Ahy_B06g080174 (LRRNT_2 domain-containing protein) in Arachis hypogaea

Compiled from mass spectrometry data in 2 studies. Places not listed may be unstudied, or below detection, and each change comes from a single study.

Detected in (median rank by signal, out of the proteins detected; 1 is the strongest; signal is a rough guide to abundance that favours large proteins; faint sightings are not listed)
- gynophore  #1100 of 5700 (1 study)
- seed  #1500 of 3100 (1 study)

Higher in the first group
- gynophores (pegs) of field-grown peanut cultivar Huayu 25 | underground pegs (5 days in soil) vs aerial pegs | 1.5× (n=3)